BAG family molecular chaperone regulator 1 (BAG1), Cavia porcellus

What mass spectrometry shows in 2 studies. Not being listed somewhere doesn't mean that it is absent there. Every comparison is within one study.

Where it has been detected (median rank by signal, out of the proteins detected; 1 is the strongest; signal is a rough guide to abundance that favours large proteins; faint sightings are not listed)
- retina [rank 3700 of 6600 (1 study)]
- choroid [rank 4300 of 6700 (1 study)]

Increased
- left ventricle free wall of guinea pig hearts; aortic constriction plus isoproterenol heart failure vs sham control: 1.4× (n=4)